== Protein phosphatase 1 regulatory subunit 12A (Ppp1r12a) in Mus musculus (entries 1 to 239 of 478) ==

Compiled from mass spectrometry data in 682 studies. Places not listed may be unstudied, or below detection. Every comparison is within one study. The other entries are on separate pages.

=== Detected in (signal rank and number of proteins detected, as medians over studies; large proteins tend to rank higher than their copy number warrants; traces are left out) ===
* CLU177 cells: no. 140 of 4100 (1 study)
* MH22a cells: no. 170 of 6300 (1 study)
* intestinal smooth muscle: no. 88 of 960 (1 study)
* mesangial cells: no. 200 of 3500 (1 study)
* aortic arch: no. 170 of 1900 (2 studies, 120 to 210)
* glomeruli: no. 380 of 9700 (1 study)
* cardiac endothelial cells: no. 190 of 2100 (1 study)
* middle cerebral artery: no. 140 of 1100 (1 study)
* cecum: no. 280 of 4200 (1 study)
* E0771 cells: no. 340 of 6000 (1 study)
* spinal cord neural stem cells: no. 350 of 5400 (1 study)
* thoracic aorta: no. 320 of 4400 (2 studies, 250 to 390)
* small mesenteric artery: no. 170 of 1100 (1 study)
* aortic root: no. 260 of 2400 (1 study)
* cortical astrocytes: no. 420 of 6500 (1 study)
* lung fibroblasts: no. 450 of 7100 (1 study)
* superior mesenteric artery: no. 270 of 2400 (1 study)
* skin fibroblasts: no. 430 of 5400 (1 study)
* ML-1 cells: no. 510 of 7000 (1 study)
* induced regulatory T cells: no. 380 of 3800 (1 study)
* large intestine: no. 530 of 7300 (1 study)
* blood basophils: no. 380 of 3700 (1 study)
* podocytes: no. 480 of 5500 (2 studies, 190 to 770)
* bone marrow neutrophils: no. 420 of 4000 (3 studies, 420 to 720)
* alveolar type 2 cells: no. 410 of 3700 (1 study)
* aorta: no. 400 of 3600 (5 studies, 170 to 470)
* diaphragm: no. 540 of 6100 (1 study)
* colon (Mus musculus with Citrobacter rodentium): no. 500 of 4700 (1 study)
* bone marrow inflammatory monocytes: no. 590 of 6700 (1 study)
* intestine: no. 640 of 7600 (3 studies, 410 to 850)
* forebrain: no. 640 of 7600 (1 study)
* cultured hippocampal neurons: no. 500 of 4400 (1 study)
* kidney abscess (Mus musculus with Staphylococcus aureus): no. 350 of 2100 (1 study)
* liver sinusoidal endothelial cells: no. 620 of 6500 (1 study)
* lymph node T cells: no. 650 of 7000 (1 study)
* kidney cortex: no. 340 of 1800 (1 study)
* mIMCD-3 cells: no. 580 of 5100 (2 studies, 480 to 670)
* glomerular endothelial cells: no. 530 of 4000 (1 study)
* hepatoma cells: no. 780 of 8600 (1 study)
* fibroblasts: no. 670 of 6400 (2 studies, 350 to 1000)
* cecal submucosal edema: no. 400 of 2100 (1 study)
* lung adenocarcinoma cells: no. 650 of 5500 (1 study)
* spermatocytes: no. 740 of 7000 (1 study)
* colon: no. 510 of 3300 (12 studies, middle half 440 to 700)
* lung neutrophils: no. 570 of 4000 (2 studies, 550 to 590)
* B16-F10 cells: no. 790 of 7400 (1 study)
* ileum (Mus musculus with Schistosoma mansoni): no. 300 of 1100 (1 study)
* B cells: no. 720 of 6000 (3 studies, 410 to 800)
* LLC cells: no. 700 of 5500 (1 study)
* stomach: no. 840 of 7700 (3 studies, 790 to 1100)
* B16 cells: no. 720 of 5600 (1 study)
* abscess interface (Mus musculus with Staphylococcus aureus): no. 460 of 2200 (1 study)
* cardiac outflow tract: no. 790 of 6200 (1 study)
* thalamus: no. 940 of 8800 (1 study)
* peritoneal exudate cells: no. 710 of 4700 (1 study)
* renal proximal tubule cells: no. 470 of 2000 (1 study)
* posterior presomitic mesoderm: no. 890 of 7400 (1 study)
* kidney glomerulus: no. 990 of 8800 (1 study)
* type II pneumocytes: no. 420 of 1600 (1 study)
* naive CD4+ T cells: no. 660 of 3800 (3 studies, 340 to 970)
* granulosa cells: no. 610 of 3200 (1 study)
* lung: no. 780 of 5000 (21 studies, middle half 520 to 950)
* cortical thymic epithelial cells: no. 610 of 2900 (1 study)
* iKras PDAC cells: no. 800 of 5100 (1 study)
* CD4+ T cells: no. 880 of 6100 (9 studies, middle half 810 to 1300)
* anterior presomitic mesoderm: no. 990 of 7500 (1 study)
* naive CD8+ T cells: no. 790 of 4700 (2 studies, 740 to 850)
* intestinal crypt (Paneth cell-enriched): no. 370 of 1000 (1 study)
* glomerulus: no. 770 of 4200 (5 studies, 510 to 1200)
* circle of Willis: no. 760 of 4000 (1 study)
* fetal liver HSPCs: no. 750 of 3800 (1 study)
* CD8+ T cells: no. 1000 of 6500 (14 studies, middle half 660 to 1500)
* colon epithelium (Mus musculus with Citrobacter rodentium): no. 990 of 6300 (1 study)
* spinal cord stem cell cultures: no. 870 of 4900 (1 study)
* distal colon: no. 970 of 6000 (1 study)
* NIH-3T3 cells: no. 850 of 4600 (8 studies, middle half 590 to 950)
* somites: no. 1100 of 7500 (1 study)
* spleen B cells: no. 970 of 5900 (2 studies, 940 to 990)
* embryo head: no. 1100 of 7400 (1 study)
* LM3 cells: no. 960 of 5800 (1 study)
* femur: no. 1000 of 6200 (1 study)
* blastocyst: no. 860 of 4400 (3 studies, 460 to 1400)
* gonadal white adipocytes: no. 1100 of 7600 (1 study)
* NSC-34 cells: no. 1000 of 6300 (1 study)
* pericytes: no. 950 of 5000 (1 study)
* Th2 cells: no. 1100 of 7200 (2 studies, 880 to 1400)
* T cells: no. 1100 of 6100 (3 studies, 990 to 2000)
* ovary: no. 1200 of 6900 (2 studies, 1100 to 1200)
* prostate: no. 780 of 3100 (2 studies, 740 to 810)
* muscle stem cells: no. 1100 of 5900 (2 studies, 1000 to 1200)
* colon epithelial cells: no. 1100 of 5800 (4 studies, 440 to 1600)
* natural killer cells: no. 970 of 4600 (2 studies, 280 to 1700)
* proximal colon: no. 1100 of 5900 (1 study)
* activated CD4+ T cells: no. 990 of 4600 (2 studies, 920 to 1100)
* lung tumor: no. 1000 of 5000 (2 studies, 930 to 1100)
* small intestine: no. 1100 of 6000 (2 studies, 880 to 1400)
* C2C12 cells: no. 1100 of 6100 (2 studies, 890 to 1400)
* cancer-associated fibroblasts: no. 1100 of 5500 (1 study)
* tenocytes: no. 1200 of 6200 (1 study)
* bone marrow-derived dendritic cells: no. 840 of 3200 (1 study)
* peritoneal mast cells: no. 1000 of 4700 (1 study)
* MPC3 cells: no. 750 of 2500 (1 study)
* jejunum: no. 1100 of 5400 (3 studies, 430 to 3700)
* embryonic fibroblasts: no. 1100 of 5000 (25 studies, middle half 780 to 1400)
* pelvis: no. 1200 of 6100 (1 study)
* reprogrammed hepatocytes: no. 950 of 3800 (1 study)
* cortical neurons: no. 1100 of 5500 (7 studies, 830 to 2900)
* cytotoxic T cells: no. 1300 of 6600 (5 studies, 1100 to 1900)
* γδT17 cells: no. 1200 of 6100 (1 study)
* sublingual gland: no. 970 of 3900 (1 study)
* seminal vesicle: no. 370 of 560 (1 study)
* muscle: no. 930 of 3500 (2 studies, 890 to 980)
* CGR8 cells: no. 1200 of 6000 (1 study)
* blood progenitor cells: no. 1400 of 8300 (1 study)
* MEF cells: no. 1100 of 5100 (1 study)
* nucleus pulposus: no. 1000 of 4300 (1 study)
* gastruloids: no. 1100 of 5000 (1 study)
* prefrontal cortex: no. 1200 of 5600 (4 studies, 750 to 1500)
* NCU10K cells: no. 960 of 3600 (1 study)
* cortical neurons (Mus musculus with West Nile virus): no. 1100 of 4800 (1 study)
* heart left ventricle: no. 1100 of 4600 (4 studies, 440 to 2200)
* forearm bone: no. 1300 of 6400 (1 study)
* spleen T cells: no. 940 of 3300 (1 study)
* kidney medullary cells: no. 1100 of 4200 (1 study)
* brain endothelial cells: no. 1100 of 4300 (5 studies, 700 to 2200)
* Pfa1 cells: no. 1100 of 4100 (1 study)
* activated splenocytes: no. 1200 of 5000 (1 study)
* activated B cells: no. 1500 of 7800 (2 studies, 1300 to 1700)
* microglia: no. 1300 of 6100 (8 studies, middle half 1100 to 1500)
* TtT/GF cells: no. 760 of 2000 (1 study)
* embryonic stem cells: no. 1200 of 4900 (26 studies, middle half 920 to 1600)
* late 2-cell embryo: no. 1300 of 5200 (2 studies, 1200 to 1300)
* liver endothelial cells: no. 1100 of 4100 (1 study)
* bone marrow monocytes: no. 1100 of 4100 (1 study)
* Th17 cells: no. 1200 of 4600 (2 studies, 650 to 1700)
* pancreatic cancer cells: no. 1500 of 7100 (1 study)
* MutuDC cells: no. 1400 of 6400 (1 study)
* cortico-hippocampal neurons: no. 1100 of 3800 (1 study)
* AML cells: no. 1300 of 5600 (1 study)
* hepatocytes: no. 1500 of 6600 (3 studies, 1100 to 2100)
* right atrium: no. 1400 of 5500 (2 studies, 1100 to 1600)
* ileum: no. 740 of 1600 (3 studies, 320 to 1000)
* spermatogonia: no. 1400 of 5900 (2 studies, 1300 to 1600)
* epididymal white adipose tissue: no. 1400 of 5500 (4 studies, 860 to 3700)
* pluripotent stem cells: no. 1600 of 7000 (1 study)
* leukemia stem cells: no. 1500 of 6100 (2 studies, 700 to 2300)
* cerebral cortex: no. 1300 of 4500 (15 studies, middle half 1300 to 2100)
* heart: no. 1200 of 3900 (27 studies, middle half 1000 to 1700)
* primary myoblasts: no. 1400 of 5000 (2 studies, 760 to 2100)
* Neuro-2a cells: no. 1700 of 6900 (3 studies, 1300 to 2500)
* C2C12 myotubes: no. 1200 of 3800 (3 studies, 1100 to 2000)
* gonadal adipose tissue: no. 1600 of 6400 (1 study)
* mast cells: no. 1600 of 6600 (1 study)
* intestinal organoids: no. 1200 of 3600 (2 studies, 710 to 1700)
* visceral adipose tissue: no. 1600 of 6300 (2 studies, 580 to 2700)
* bEnd.3 cells: no. 1500 of 5300 (2 studies, 1100 to 1900)
* bone marrow pro/pre-B cells: no. 1300 of 4200 (1 study)
* spleen: no. 1700 of 6600 (11 studies, middle half 590 to 1900)
* lineage-negative bone marrow cells: no. 1300 of 4000 (1 study)
* brain: no. 1500 of 5300 (38 studies, middle half 910 to 2100)
* thymus: no. 1800 of 7800 (3 studies, 1400 to 2200)
* sciatic nerve: no. 1600 of 5500 (4 studies, 980 to 2000)
* submandibular gland: no. 1300 of 3900 (1 study)
* blood myeloid cells: no. 1600 of 6000 (1 study)
* head: no. 1600 of 5800 (1 study)
* frontal cortex: no. 1600 of 5400 (2 studies, 1300 to 1800)
* striatum: no. 1600 of 5700 (7 studies, 530 to 2700)
* left atrium: no. 1500 of 5300 (2 studies, 1300 to 1800)
* cultured microglia: no. 1800 of 7000 (1 study)
* mammary tumor cells: no. 1100 of 2800 (2 studies, 760 to 1500)
* N9 microglia: no. 1700 of 6300 (1 study)
* AML12 cells: no. 1400 of 4100 (3 studies, 860 to 1600)
* small intestine epithelium: no. 1400 of 4200 (2 studies, 1200 to 1600)
* neural stem cells: no. 1300 of 3600 (4 studies, 780 to 1500)
* late 1-cell embryo: no. 1600 of 5200 (2 studies, 1400 to 1900)
* Hoxb8-derived neutrophils: no. 1400 of 3900 (1 study)
* peritoneal macrophages: no. 1900 of 6800 (1 study)
* pancreatic islets: no. 1900 of 7200 (4 studies, 1100 to 2300)
* tendon: no. 1400 of 3600 (1 study)
* paw skin: no. 1900 of 6900 (2 studies)
* midbrain: no. 1600 of 5100 (1 study)
* synovial fluid: no. 1000 of 2000 (1 study)
* astrocytes: no. 1900 of 6800 (2 studies, 1400 to 2400)
* neuroblastoma tumor: no. 2100 of 8200 (2 studies, 2000 to 2200)
* embryo: no. 1700 of 5400 (2 studies, 1500 to 2000)
* olfactory bulb: no. 1400 of 3600 (3 studies, 1200 to 1400)
* kidney: no. 1800 of 5800 (20 studies, middle half 1400 to 2200)
* intestinal crypts: no. 1400 of 3800 (2 studies, 870 to 2000)
* bone marrow-derived macrophages: no. 1600 of 4300 (12 studies, middle half 940 to 1800)
* calvarial osteoblasts: no. 1700 of 4800 (1 study)
* neural progenitor cells: no. 1600 of 4600 (2 studies, 1400 to 1900)
* BMA3.1A7 cells: no. 1800 of 5500 (1 study)
* MII oocytes: no. 1700 of 5200 (2 studies, 1500 to 2000)
* preMegE bone marrow progenitors: no. 1600 of 4200 (1 study)
* cerebellum: no. 1800 of 5700 (8 studies, middle half 1400 to 2100)
* monocytic MDSCs: no. 1000 of 1900 (1 study)
* cortical GFP-negative cells: no. 1500 of 3900 (2 studies, 1200 to 1800)
* preCFU-E bone marrow progenitors: no. 1600 of 4400 (1 study)
* Hepa 1-6 cells: no. 1900 of 6100 (2 studies, 1800 to 2100)
* bone marrow: no. 2000 of 6200 (3 studies, 1300 to 2400)
* subcutaneous adipose tissue: no. 2000 of 6200 (2 studies, 1200 to 2800)
* Pfa1 embryonic fibroblasts: no. 1300 of 2800 (1 study)
* pre-B cells: no. 1400 of 3000 (2 studies, 1200 to 1500)
* hippocampus: no. 1600 of 4400 (35 studies, middle half 1300 to 2200)
* testis: no. 2000 of 6600 (6 studies, 990 to 3300)
* preosteoclasts: no. 1900 of 5600 (1 study)
* back skin: no. 1500 of 3600 (1 study)
* cardiomyocytes: no. 1900 of 5800 (2 studies, 1000 to 2800)
* lymph node fibroblastic reticular cells: no. 1300 of 2800 (1 study)
* 3T3-L1 adipocytes: no. 1400 of 3000 (1 study)
* calvaria: no. 1700 of 4600 (1 study)
* pancreatic cancer organoids: no. 1800 of 5100 (1 study)
* colonic mucus: no. 1000 of 1500 (1 study)
* left ventricle: no. 1800 of 4800 (5 studies, 1400 to 2000)
* hippocampal neurons: no. 2200 of 7300 (2 studies, 1900 to 2500)
* cortex: no. 1700 of 4200 (1 study)
* primary neurons: no. 2500 of 9200 (1 study)
* muscle-tendon junction: no. 1500 of 3400 (1 study)
* forepaw: no. 1600 of 3500 (1 study)
* RAW264.7 cells: no. 1900 of 4900 (5 studies, 360 to 2800)
* inhibitory forebrain neurons: no. 1700 of 3800 (1 study)
* spinal cord macrophages: no. 2500 of 8400 (1 study)
* lens: no. 1500 of 3100 (2 studies, 980 to 2000)
* neocortex: no. 2000 of 5100 (1 study)
* Hoxb8-FL cells: no. 1400 of 2600 (1 study)
* hematopoietic progenitor cells: no. 2300 of 6600 (1 study)
* right ventricle: no. 2000 of 4900 (3 studies, 1700 to 2100)
* neural retina: no. 2100 of 5300 (1 study)
* embryonic cerebral cortex: no. 2200 of 6200 (2 studies, 1400 to 3000)
* dorsal root ganglion: no. 2500 of 7900 (3 studies, 1800 to 3100)
* lung tumor-derived cells: no. 1200 of 1800 (1 study)
* Hoxb8-derived macrophages: no. 2000 of 5100 (2 studies, 2000 to 2100)
* skeletal muscle: no. 1800 of 3800 (5 studies, 1300 to 3000)
* dorsal root ganglion macrophages: no. 1200 of 1900 (1 study)
* nucleus accumbens: no. 2100 of 5400 (1 study)
* hypothalamus: no. 2300 of 6200 (6 studies, 1400 to 2900)
* muscle satellite cells: no. 1500 of 2700 (1 study)
* small cell lung cancer cells: no. 2200 of 5700 (1 study)
* Paneth cells (Mus musculus with Salmonella enterica): no. 2000 of 4600 (1 study)